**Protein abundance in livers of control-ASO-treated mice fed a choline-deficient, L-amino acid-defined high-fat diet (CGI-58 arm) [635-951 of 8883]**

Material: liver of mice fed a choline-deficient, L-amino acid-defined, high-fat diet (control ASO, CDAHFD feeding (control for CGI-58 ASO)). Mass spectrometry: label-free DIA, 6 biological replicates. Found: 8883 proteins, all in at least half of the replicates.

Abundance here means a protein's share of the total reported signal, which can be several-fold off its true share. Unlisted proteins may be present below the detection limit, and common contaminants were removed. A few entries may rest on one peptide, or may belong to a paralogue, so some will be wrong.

Ribonuclease inhibitor (Rnh1) [Q91VI7]: 0.022%; Cytochrome P450 2C39 (Cyp2c39/Cyp2c29) [P56656]: 0.022%; Ceramide synthase 2 (Cers2) [Q924Z4]: 0.022%; Guanine nucleotide-binding protein G(i) subunit alpha-2 (Gnai2) [P08752]: 0.022%; Polypyrimidine tract-binding protein 1 (Ptbp1) [P17225]: 0.022%; Citramalyl-CoA lyase, mitochondrial (Clybl) [Q8R4N0]: 0.022%; Bleomycin hydrolase (Blmh) [Q8R016]: 0.022%; Large ribosomal subunit protein eL20 (Rpl18a) [P62717]: 0.022%; Small nuclear ribonucleoprotein E (Snrpe) [P62305]: 0.022%; Nucleobindin-1 (Nucb1) [Q02819]: 0.022%; Thioredoxin reductase 1, cytoplasmic (Txnrd1) [Q9JMH6]: 0.022%; rRNA 2'-O-methyltransferase fibrillarin (Fbl) [P35550]: 0.022%; NADPH-dependent 3-keto-steroid reductase Hsd3b5 (Hsd3b5) [Q61694]: 0.022%; Cytochrome P450 4A12A (Cyp4a12a) [Q91WL5]: 0.022%; Cytochrome P450 2C70 (Cyp2c70) [Q91W64]: 0.022%; T-complex protein 1 subunit beta (Cct2) [P80314]: 0.022%; 2-oxoglutarate dehydrogenase complex component E1 (Ogdh) [Q60597]: 0.022%; Cytochrome P450 7B1 (Cyp7b1) [Q60991]: 0.022%; Prelamin-A/C (Lmna) [P48678]: 0.022%; Farnesyl pyrophosphate synthase (Fdps) [Q920E5]: 0.022%; Acyl-CoA-binding domain-containing protein 5 (Acbd5) [Q5XG73]: 0.021%; Enoyl-CoA delta isomerase 2 (Eci2) [Q9WUR2]: 0.021%; Protein transport protein Sec61 subunit alpha isoform 2 (Sec61a2/Sec61a1) [Q9JLR1]: 0.021%; 26S proteasome regulatory subunit 8 (Psmc5) [P62196]: 0.021%; NADH dehydrogenase [ubiquinone] 1 beta subcomplex subunit 8, mitochondrial (Ndufb8) [Q9D6J5]: 0.021%; Tryptophan 2,3-dioxygenase (Tdo2) [P48776]: 0.021%.
Phospholipid hydroperoxide glutathione peroxidase GPX4 (Gpx4) [O70325]: 0.021%; Proteasome subunit alpha type-2 (Psma2) [P49722]: 0.021%; Kynurenine--oxoglutarate transaminase 1 (Kyat1) [Q8BTY1]: 0.021%; Heat shock 70 kDa protein 4 (Hspa4) [Q61316]: 0.021%; F-actin-capping protein subunit alpha-2 (Capza2) [P47754]: 0.021%; Apolipoprotein B-100 (Apob) [E9Q414]: 0.021%; F-actin-capping protein subunit beta (Capzb) [P47757]: 0.021%; Iodotyrosine deiodinase 1 (Iyd) [Q9DCX8]: 0.021%; Bile acid-CoA:amino acid N-acyltransferase (Baat) [Q91X34]: 0.02%; Estradiol 17-beta-dehydrogenase 11 (Hsd17b11) [Q9EQ06]: 0.02%; Collagen alpha-2(I) chain (Col1a2) [Q01149]: 0.02%; GTP cyclohydrolase 1 feedback regulatory protein (Gchfr) [P99025]: 0.02%; Coatomer subunit beta (Copb1) [Q9JIF7]: 0.02%; Gap junction beta-1 protein (Gjb1) [P28230]: 0.02%; Actin-related protein 2/3 complex subunit 2 (Arpc2) [Q9CVB6]: 0.02%; Macrophage migration inhibitory factor (Mif) [P34884]: 0.02%; Glycine N-acyltransferase-like protein Keg1 (Keg1) [Q9DCY0]: 0.02%; Glutathione S-transferase Mu 6 (Gstm6) [O35660]: 0.02%; Low molecular weight phosphotyrosine protein phosphatase (Acp1) [Q9D358]: 0.02%; Rho GDP-dissociation inhibitor 1 (Arhgdia) [Q99PT1]: 0.02%; Guanine nucleotide-exchange factor SEC12 (Preb) [Q9WUQ2]: 0.02%; Glutathione S-transferase theta-1 (Gstt1) [Q64471]: 0.02%; Choline dehydrogenase, mitochondrial (Chdh) [Q8BJ64]: 0.02%; Leukotriene-B4 omega-hydroxylase 3 (Cyp4f14) [Q9EP75]: 0.02%; Ras-related protein Rap-1A (Rap1a/Rap1b) [P62835]: 0.02%; Galactokinase (Galk1) [Q9R0N0]: 0.02%.
NADH dehydrogenase [ubiquinone] 1 alpha subcomplex subunit 9, mitochondrial (Ndufa9) [Q9DC69]: 0.02%; UDP-glucuronosyltransferase 1A9 (Ugt1a9) [Q62452]: 0.02%; Protein transport protein Sec31A (Sec31a) [Q3UPL0]: 0.02%; T-complex protein 1 subunit delta (Cct4) [P80315]: 0.02%; Annexin A2 (Anxa2) [P07356]: 0.02%; Xanthine dehydrogenase/oxidase (Xdh) [Q00519]: 0.02%; N(G),N(G)-dimethylarginine dimethylaminohydrolase 1 (Ddah1) [Q9CWS0]: 0.02%; Carboxymethylenebutenolidase homolog (Cmbl) [Q8R1G2]: 0.02%; Aspartyl aminopeptidase (Dnpep) [Q9Z2W0]: 0.02%; UV excision repair protein RAD23 homolog B (Rad23b) [P54728]: 0.019%; N-acetylneuraminate-9-phosphate synthase (Nans) [Q99J77]: 0.019%; Glutathione S-transferase Mu 3 (Gstm3) [P19639]: 0.019%; Proteasome activator complex subunit 2 (Psme2) [P97372]: 0.019%; Carboxylic ester hydrolase (Ces2f) [Q08ED5]: 0.019%; Dolichyl-diphosphooligosaccharide--protein glycosyltransferase subunit STT3A (Stt3a) [P46978]: 0.019%; Cytosolic non-specific dipeptidase (Cndp2) [Q9D1A2]: 0.019%; Glycine cleavage system H protein, mitochondrial (Gcsh) [Q91WK5]: 0.019%; Mitochondrial carnitine/acylcarnitine carrier protein (Slc25a20) [Q9Z2Z6]: 0.019%; Protein transport protein Sec23A (Sec23a) [Q01405]: 0.019%; DnaJ homolog subfamily A member 3, mitochondrial (Dnaja3) [Q99M87]: 0.019%; Peptidyl-prolyl cis-trans isomerase FKBP1A (Fkbp1a) [P26883]: 0.019%; Heat shock protein 75 kDa, mitochondrial (Trap1) [Q9CQN1]: 0.019%; N-fatty-acyl-amino acid synthase/hydrolase PM20D1 (Pm20d1) [Q8C165]: 0.019%; ADP-ribosylation factor 6 (Arf6) [P62331]: 0.019%; Acyl-CoA dehydrogenase family member 11 (Acad11) [Q80XL6]: 0.019%; Transthyretin (Ttr) [P07309]: 0.019%.
Ubiquitin-like protein ISG15 (Isg15) [Q64339]: 0.019%; Ethanolamine-phosphate cytidylyltransferase (Pcyt2) [Q922E4]: 0.019%; Carboxylic ester hydrolase (Ces2g) [E9PV38]: 0.019%; 7-alpha-hydroxycholest-4-en-3-one 12-alpha-hydroxylase (Cyp8b1) [O88962]: 0.019%; Small ubiquitin-related modifier 2 (Sumo2/Sumo3) [P61957]: 0.018%; Ectonucleoside triphosphate diphosphohydrolase 5 (Entpd5) [Q9WUZ9]: 0.018%; Large ribosomal subunit protein bL12m (Mrpl12) [Q9DB15]: 0.018%; Succinate-semialdehyde dehydrogenase, mitochondrial (Aldh5a1) [Q8BWF0]: 0.018%; 14-3-3 protein eta (Ywhah) [P68510]: 0.018%; Large ribosomal subunit protein uL2 (Rpl8) [P62918]: 0.018%; Vinculin (Vcl) [Q64727]: 0.018%; Actin-related protein 2/3 complex subunit 5 (Arpc5) [Q9CPW4]: 0.018%; Sodium/potassium-transporting ATPase subunit beta-1 (Atp1b1) [P14094]: 0.018%; Acyl-coenzyme A synthetase ACSM5, mitochondrial (Acsm5) [Q8BGA8]: 0.018%; Sulfite oxidase, mitochondrial (Suox) [Q8R086]: 0.018%; Solute carrier organic anion transporter family member 1A1 (Slco1a1/Slco1a4/Slco1a5) [Q9QXZ6]: 0.018%; ADP-ribosylation factor 4 (Arf4) [P61750]: 0.018%; Nicotinamide phosphoribosyltransferase (Nampt) [Q99KQ4]: 0.018%; 1-acyl-sn-glycerol-3-phosphate acyltransferase gamma (Agpat3) [Q9D517]: 0.018%; Haloacid dehalogenase-like hydrolase domain-containing protein 3 (Hdhd3) [Q9CYW4]: 0.018%; NADH dehydrogenase [ubiquinone] 1 beta subcomplex subunit 9 (Ndufb9) [Q9CQJ8]: 0.018%; Collagen alpha-1(VI) chain (Col6a1) [Q04857]: 0.018%; Eukaryotic translation initiation factor 4B (Eif4b) [Q8BGD9]: 0.018%; Guanine nucleotide-binding protein G(I)/G(S)/G(T) subunit beta-2 (Gnb2) [P62880]: 0.018%; GTP-binding protein (Ifi47) [Q61635]: 0.018%; Endonuclease G, mitochondrial (Endog) [O08600]: 0.018%.
Alpha-N-acetylgalactosaminidase (Naga) [Q9QWR8]: 0.018%; Lon protease homolog, mitochondrial (Lonp1) [Q8CGK3]: 0.018%; Calumenin (Calu) [O35887]: 0.018%; L-serine dehydratase/L-threonine deaminase (Sds) [Q8VBT2]: 0.018%; Adenosine 5'-monophosphoramidase HINT2 (Hint2) [Q9D0S9]: 0.018%; AP-1 complex subunit beta-1 (Ap1b1) [O35643]: 0.018%; Vesicle-trafficking protein SEC22b (Sec22b) [O08547]: 0.018%; ATP-citrate synthase (Acly) [Q91V92]: 0.018%; Serine/threonine-protein phosphatase 2A 65 kDa regulatory subunit A alpha isoform (Ppp2r1a) [Q76MZ3]: 0.018%; Eukaryotic translation initiation factor 4H (Eif4h) [Q9WUK2]: 0.017%; Ras-related C3 botulinum toxin substrate 1 (Rac1/Rac2/Rac3) [P63001]: 0.017%; Cytochrome P450 2J5 (Cyp2j5) [O54749]: 0.017%; Ubiquinone biosynthesis protein COQ9, mitochondrial (Coq9) [Q8K1Z0]: 0.017%; Mitochondrial import inner membrane translocase subunit Tim13 (Timm13) [P62075]: 0.017%; Proteasome subunit beta type-1 (Psmb1) [O09061]: 0.017%; Cytochrome P450 2C44 (Cyp2c23) [E9Q5K4]: 0.017%; Bifunctional 3'-phosphoadenosine 5'-phosphosulfate synthase 2 (Papss2) [O88428]: 0.017%; Nucleophosmin (Npm1) [Q61937]: 0.017%; 26S proteasome non-ATPase regulatory subunit 11 (Psmd11) [Q8BG32]: 0.017%; Filamin-B (Flnb) [Q80X90]: 0.017%; Tetratricopeptide repeat protein 38 (Ttc38) [A3KMP2]: 0.017%; T-complex protein 1 subunit epsilon (Cct5) [P80316]: 0.017%; Alpha-2-HS-glycoprotein (Ahsg) [P29699]: 0.017%; Tubulin beta-2A chain (Tubb2a/Tubb2b) [Q7TMM9]: 0.017%; Transmembrane emp24 domain-containing protein 9 (Tmed9) [Q99KF1]: 0.017%; Isochorismatase domain-containing protein 2A (Isoc2a) [P85094]: 0.017%.
Probable D-lactate dehydrogenase, mitochondrial (Ldhd) [Q7TNG8]: 0.017%; Mitochondrial ornithine transporter 1 (Slc25a15) [Q9WVD5]: 0.017%; Vacuolar protein sorting-associated protein 35 (Vps35) [Q9EQH3]: 0.017%; Endoplasmic reticulum aminopeptidase 1 (Erap1) [Q9EQH2]: 0.017%; EH domain-containing protein 3 (Ehd3/Ehd4) [Q9QXY6]: 0.017%; Actin-related protein 2 (Actr2) [P61161]: 0.017%; Spermidine synthase (Srm) [Q64674]: 0.017%; NADH dehydrogenase [ubiquinone] iron-sulfur protein 2, mitochondrial (Ndufs2) [Q91WD5]: 0.017%; NADH dehydrogenase [ubiquinone] 1 beta subcomplex subunit 3 (Ndufb3) [Q9CQZ6]: 0.017%; Collagen alpha-2(VI) chain (Col6a2) [Q02788]: 0.017%; RNA-binding protein EWS (Ewsr1) [Q61545]: 0.017%; Lumican (Lum) [P51885]: 0.017%; Isobutyryl-CoA dehydrogenase, mitochondrial (Acad8) [Q9D7B6]: 0.017%; Xylulose kinase (Xylb) [Q3TNA1]: 0.017%; Aldo-keto reductase family 1 member B1 (Akr1b1) [P45376]: 0.016%; Beta-2-glycoprotein 1 (Apoh) [Q01339]: 0.016%; Choline/ethanolaminephosphotransferase 1 (Cept1) [Q8BGS7]: 0.016%; 26S proteasome regulatory subunit 6B (Psmc4) [P54775]: 0.016%; Isocitrate dehydrogenase [NAD] subunit alpha, mitochondrial (Idh3a) [Q9D6R2]: 0.016%; NADH dehydrogenase [ubiquinone] 1 beta subcomplex subunit 7 (Ndufb7) [Q9CR61]: 0.016%; Vacuolar protein sorting-associated protein 26A (Vps26a) [P40336]: 0.016%; Junction plakoglobin (Jup) [Q02257]: 0.016%; Alpha-actinin-1 (Actn1) [Q7TPR4]: 0.016%; MICOS complex subunit Mic19 (Chchd3) [Q9CRB9]: 0.016%; Glycogen [starch] synthase, liver (Gys2) [Q8VCB3]: 0.016%; DnaJ homolog subfamily B member 11 (Dnajb11) [Q99KV1]: 0.016%.
WD repeat-containing protein 1 (Wdr1) [O88342]: 0.016%; Alpha-1-antitrypsin 1-5 (Serpina1e) [Q00898]: 0.016%; Serine/arginine-rich splicing factor 1 (Srsf1) [Q6PDM2]: 0.016%; Eukaryotic translation initiation factor 3 subunit A (Eif3a) [P23116]: 0.016%; Lysosome-associated membrane glycoprotein 1 (Lamp1) [P11438]: 0.016%; Ras-related protein Rab-5C (Rab5c/Rab5b/Rab5a) [P35278]: 0.016%; Proteasome subunit beta type-2 (Psmb2) [Q9R1P3]: 0.016%; 26S proteasome regulatory subunit 10B (Psmc6) [P62334]: 0.016%; Actin-related protein 3 (Actr3) [Q99JY9]: 0.016%; Inorganic pyrophosphatase 2, mitochondrial (Ppa2) [Q91VM9]: 0.016%; Coatomer subunit alpha (Copa) [Q8CIE6]: 0.016%; Asparagine--tRNA ligase, cytoplasmic (Nars1) [Q8BP47]: 0.016%; S-phase kinase-associated protein 1 (Skp1) [Q9WTX5]: 0.016%; 2-Hydroxyacid oxidase 1 (Hao1) [Q9WU19]: 0.016%; Methylcrotonoyl-CoA carboxylase beta chain, mitochondrial (Mccc2) [Q3ULD5]: 0.016%; Sulfide:quinone oxidoreductase, mitochondrial (Sqor) [Q9R112]: 0.016%; Protein MAL2 (Mal2) [Q8BI08]: 0.016%; Hepatoma-derived growth factor (Hdgf) [P51859]: 0.016%; 26S proteasome regulatory subunit 7 (Psmc2) [P46471]: 0.016%; Sarcoplasmic/endoplasmic reticulum calcium ATPase 2 (Atp2a2) [O55143]: 0.016%; Polyribonucleotide nucleotidyltransferase 1, mitochondrial (Pnpt1) [Q8K1R3]: 0.015%; Acyl-CoA dehydrogenase family member 10 (Acad10) [Q8K370]: 0.015%; Threonine--tRNA ligase 2, cytoplasmic (Tars3/Tars1) [Q8BLY2]: 0.015%; Eukaryotic translation initiation factor 3 subunit K (Eif3k) [Q9DBZ5]: 0.015%; Eukaryotic translation initiation factor 2 subunit 1 (Eif2s1) [Q6ZWX6]: 0.015%; Calcium-regulated heat stable protein 1 (Carhsp1) [Q9CR86]: 0.015%.
Aquaporin-9 (Aqp9) [Q9JJJ3]: 0.015%; N-acetyltaurine hydrolase (Pter) [Q60866]: 0.015%; Large ribosomal subunit protein eL42 (Rpl36a) [P83882]: 0.015%; Cullin-associated NEDD8-dissociated protein 1 (Cand1) [Q6ZQ38]: 0.015%; Plasminogen (Plg) [P20918]: 0.015%; H-2 class I histocompatibility antigen, L-D alpha chain (H2-L) [P01897]: 0.015%; 26S proteasome regulatory subunit 6A (Psmc3) [O88685]: 0.015%; Obg-like ATPase 1 (Ola1) [Q9CZ30]: 0.015%; Ubiquitin-conjugating enzyme E2 N (Ube2n) [P61089]: 0.015%; All-trans-retinol 13,14-reductase (Retsat) [Q64FW2]: 0.015%; Coatomer subunit beta' (Copb2) [O55029]: 0.015%; SERPINE1 mRNA-binding protein 1 (Serbp1) [Q9CY58]: 0.015%; Acyl-CoA 6-desaturase (Fads2) [Q9Z0R9]: 0.015%; Beta-2-microglobulin (B2m) [P01887]: 0.015%; ATP synthase F(0) complex subunit k, mitochondrial (Atp5mk) [Q78IK2]: 0.015%; Caldesmon 1 (Cald1) [E9QA15]: 0.015%; Eukaryotic translation initiation factor 4 gamma 1 (Eif4g1) [Q6NZJ6]: 0.015%; Peptidyl-prolyl cis-trans isomerase F, mitochondrial (Ppif) [Q99KR7]: 0.015%; Ras-related protein Rab-14 (Rab14) [Q91V41]: 0.015%; Bifunctional phosphoribosylaminoimidazole carboxylase/phosphoribosylaminoimidazole succinocarboxamide synthetase (Paics) [Q9DCL9]: 0.015%; Nicotinate phosphoribosyltransferase (Naprt) [Q8CC86]: 0.015%; Pyridoxal kinase (Pdxk) [Q8K183]: 0.015%; Major vault protein (Mvp) [Q9EQK5]: 0.015%; Lanosterol 14-alpha demethylase (Cyp51a1) [Q8K0C4]: 0.015%; Ubiquitin-conjugating enzyme E2 L3 (Ube2l3) [P68037]: 0.015%; Ubiquitin recognition factor in ER-associated degradation protein 1 (Ufd1) [P70362]: 0.015%.
Hydroxylysine kinase (Hykk) [Q5U5V2]: 0.015%; Malectin (Mlec) [Q6ZQI3]: 0.015%; Isoamyl acetate-hydrolyzing esterase 1 homolog (Iah1) [Q9DB29]: 0.015%; Mannosyl-oligosaccharide glucosidase (Mogs) [Q80UM7]: 0.015%; 5-oxoprolinase (Oplah) [Q8K010]: 0.015%; Tetratricopeptide repeat protein 39C (Ttc39c) [Q8VE09]: 0.014%; Cytochrome P450 4V2 (Cyp4v2) [Q9DBW0]: 0.014%; Transforming protein RhoA (Rhoa/Rhoc) [Q9QUI0]: 0.014%; Dihydrofolate reductase (Dhfr) [P00375]: 0.014%; Peptidyl-prolyl cis-trans isomerase FKBP3 (Fkbp3) [Q62446]: 0.014%; FK506-binding protein 15 (Fkbp15) [Q6P9Q6]: 0.014%; Heterogeneous nuclear ribonucleoprotein D0 (Hnrnpd) [Q60668]: 0.014%; Coatomer subunit epsilon (Cope) [O89079]: 0.014%; Hydroxyacid-oxoacid transhydrogenase, mitochondrial (Adhfe1) [Q8R0N6]: 0.014%; 6-phosphogluconate dehydrogenase, decarboxylating (Pgd) [Q9DCD0]: 0.014%; Methylmalonyl-CoA mutase, mitochondrial (Mmut) [P16332]: 0.014%; Eukaryotic initiation factor 4A-II (Eif4a2) [P10630]: 0.014%; Heterogeneous nuclear ribonucleoprotein A1 (Hnrnpa1) [P49312]: 0.014%; Thiopurine S-methyltransferase (Tpmt) [O55060]: 0.014%; Bile salt export pump (Abcb11) [Q9QY30]: 0.014%; Large ribosomal subunit protein eL32 (Rpl32) [P62911]: 0.014%; Eukaryotic translation initiation factor 6 (Eif6) [O55135]: 0.014%; Adenylyl cyclase-associated protein 1 (Cap1) [P40124]: 0.014%; Copper chaperone for superoxide dismutase (Ccs) [Q9WU84]: 0.014%; Eukaryotic translation initiation factor 3 subunit H (Eif3h) [Q91WK2]: 0.014%; Mitochondrial import inner membrane translocase subunit Tim8 A (Timm8a1) [Q9WVA2]: 0.014%.
Peptidyl-prolyl cis-trans isomerase D (Ppid) [Q9CR16]: 0.014%; KH domain-containing, RNA-binding, signal transduction-associated protein 3 (Khdrbs3/Khdrbs1/Khdrbs2) [Q9R226]: 0.014%; ATP-dependent RNA helicase DDX1 (Ddx1) [Q91VR5]: 0.014%; Glyoxalase domain-containing protein 4 (Glod4) [Q9CPV4]: 0.014%; Bifunctional UDP-N-acetylglucosamine 2-epimerase/N-acetylmannosamine kinase (Gne) [Q91WG8]: 0.014%; Cystathionine beta-synthase (Cbs) [Q91WT9]: 0.014%; Prostaglandin reductase-3 (Ptgr3) [Q8BGC4]: 0.014%; RNA binding motif protein, X-linked-like-1 (Rbmxl1/Rbmx) [Q91VM5]: 0.014%; Pyridoxal phosphate homeostasis protein (Plpbp) [Q9Z2Y8]: 0.014%; Epiplakin (Eppk1) [Q8R0W0]: 0.014%; Importin subunit beta-1 (Kpnb1) [P70168]: 0.014%; Proteasome subunit beta type-7 (Psmb7) [P70195]: 0.014%; Talin-1 (Tln1) [P26039]: 0.014%; Inhibitor of carbonic anhydrase (Inhca) [Q9DBD0]: 0.014%; Leukotriene A-4 hydrolase (Lta4h) [P24527]: 0.014%; Splicing factor, proline- and glutamine-rich (Sfpq) [Q8VIJ6]: 0.014%; Very-long-chain (3R)-3-hydroxyacyl-CoA dehydratase 3 (Hacd3) [Q8K2C9]: 0.014%; Collagen alpha-1(I) chain (Col1a1) [P11087]: 0.013%; Small nuclear ribonucleoprotein Sm D3 (Snrpd3) [P62320]: 0.013%; Dipeptidyl peptidase 3 (Dpp3) [Q99KK7]: 0.013%; Leucine-rich PPR motif-containing protein, mitochondrial (Lrpprc) [Q6PB66]: 0.013%; AP-2 complex subunit alpha-2 (Ap2a2) [P17427]: 0.013%; Kynurenine/alpha-aminoadipate aminotransferase, mitochondrial (Aadat) [Q9WVM8]: 0.013%; T-complex protein 1 subunit eta (Cct7) [P80313]: 0.013%; Acyl carrier protein, mitochondrial (Ndufab1) [Q9CR21]: 0.013%; Large ribosomal subunit protein uL29 (Rpl35) [Q6ZWV7]: 0.013%.
Regulator of microtubule dynamics protein 3 (Rmdn3) [Q3UJU9]: 0.013%; Solute carrier organic anion transporter family member 1B2 (Slco1b2) [Q9JJL3]: 0.013%; Eukaryotic translation initiation factor 3 subunit F (Eif3f) [Q9DCH4]: 0.013%; RNA-splicing ligase RtcB homolog (Rtcb) [Q99LF4]: 0.013%; 3'(2'),5'-bisphosphate nucleotidase 1 (Bpnt1) [Q9Z0S1]: 0.013%; Cell cycle control protein 50A (Tmem30a) [Q8VEK0]: 0.013%; Scavenger receptor class B member 1 (Scarb1) [Q61009]: 0.013%; Methylglutaconyl-CoA hydratase, mitochondrial (Auh) [Q9JLZ3]: 0.013%; Stromal cell-derived factor 2-like protein 1 (Sdf2l1) [Q9ESP1]: 0.013%; Carbonic anhydrase 5A, mitochondrial (Ca5a) [P23589]: 0.013%; Zinc-alpha-2-glycoprotein (Azgp1) [Q64726]: 0.013%; Gamma-butyrobetaine dioxygenase (Bbox1) [Q924Y0]: 0.013%; Ferrochelatase, mitochondrial (Fech) [P22315]: 0.013%; Parkinson disease protein 7 homolog (Park7) [Q99LX0]: 0.013%; Signal peptidase complex catalytic subunit SEC11A (Sec11a) [Q9R0P6]: 0.013%; 26S proteasome non-ATPase regulatory subunit 7 (Psmd7) [P26516]: 0.013%; Cell division control protein 42 homolog (Cdc42) [P60766]: 0.013%; Glycerate kinase (Glyctk) [Q8QZY2]: 0.013%; Heterogeneous nuclear ribonucleoprotein M (Hnrnpm) [Q9D0E1]: 0.013%; High affinity copper uptake protein 1 (Slc31a1) [Q8K211]: 0.013%; Mitochondrial proton/calcium exchanger protein (Letm1) [Q9Z2I0]: 0.013%; 26S proteasome non-ATPase regulatory subunit 2 (Psmd2) [Q8VDM4]: 0.013%; Na(+)/H(+) exchange regulatory cofactor NHE-RF3 (Pdzk1) [Q9JIL4]: 0.013%; Protein RER1 (Rer1) [Q9CQU3]: 0.013%; Sodium-coupled neutral amino acid transporter 3 (Slc38a3) [Q9DCP2]: 0.013%; Coronin-1B (Coro1b) [Q9WUM3]: 0.013%.
Cytochrome c oxidase subunit NDUFA4 (Ndufa4) [Q62425]: 0.013%; Small ribosomal subunit protein eS27 (Rps27) [Q6ZWU9]: 0.013%; Phosphomannomutase 2 (Pmm2) [Q9Z2M7]: 0.013%; Aminopeptidase B (Rnpep) [Q8VCT3]: 0.013%; 2-amino-3-ketobutyrate coenzyme A ligase, mitochondrial (Gcat) [O88986]: 0.013%; Lysophospholipid acyltransferase 5 (Lpcat3) [Q91V01]: 0.013%; Carboxylesterase 1E (Ces1e) [Q64176]: 0.012%; Clustered mitochondria protein homolog (Cluh) [Q5SW19]: 0.012%; Cytochrome b-c1 complex subunit Rieske, mitochondrial (Uqcrfs1) [Q9CR68]: 0.012%; Aminoacylase-1 (Acy1) [Q99JW2]: 0.012%; Protein phosphatase methylesterase 1 (Ppme1) [Q8BVQ5]: 0.012%; Protein S100-A9 (S100a9) [P31725]: 0.012%; Coatomer subunit gamma-1 (Copg1) [Q9QZE5]: 0.012%; Lupus La protein homolog (Ssb) [P32067]: 0.012%; Phytanoyl-CoA dioxygenase, peroxisomal (Phyh) [O35386]: 0.012%; Vitamin K epoxide reductase complex subunit 1 (Vkorc1) [Q9CRC0]: 0.012%; Transgelin-2 (Tagln2) [Q9WVA4]: 0.012%; Hepatic sodium/bile acid cotransporter (Slc10a1) [O08705]: 0.012%; Acyl-coenzyme A synthetase ACSM3, mitochondrial (Acsm3) [Q3UNX5]: 0.012%; Peptidyl-prolyl cis-trans isomerase FKBP4 (Fkbp4) [P30416]: 0.012%; Mitochondrial glutamate carrier 1 (Slc25a22) [Q9D6M3]: 0.012%; Dipeptidyl peptidase 1 (Ctsc) [P97821]: 0.012%; Proteasome subunit beta type-8 (Psmb8) [P28063]: 0.012%; Collagen, type VI, alpha 3 (Col6a3) [E9PWQ3]: 0.012%; Indoleamine 2,3-dioxygenase 2 (Ido2) [Q8R0V5]: 0.012%; Alcohol dehydrogenase class-3 (Adh5) [P28474]: 0.012%.
Mitochondrial fission 1 protein (Fis1) [Q9CQ92]: 0.012%; 14-3-3 protein theta (Ywhaq) [P68254]: 0.012%; Eukaryotic translation initiation factor 2 subunit 2 (Eif2s2) [Q99L45]: 0.012%; Aminopeptidase N (Anpep) [P97449]: 0.012%; Spectrin alpha chain, non-erythrocytic 1 (Sptan1) [P16546]: 0.012%.